# Ak7 – Adenylate kinase 7, Rattus norvegicus

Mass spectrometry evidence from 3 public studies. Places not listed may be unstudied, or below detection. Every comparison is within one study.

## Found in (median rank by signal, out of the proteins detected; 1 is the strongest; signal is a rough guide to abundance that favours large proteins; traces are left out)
- spermatids | no. 720 of 4200 (1 study)
- spermatocytes | no. 860 of 4300 (1 study)
- ependymal cells | no. 450 of 1100 (1 study)
- testis | no. 2600 of 5600 (1 study)

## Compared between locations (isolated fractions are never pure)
- Rattus norvegicus | testis vs kidney | quantified only in testis (n=4)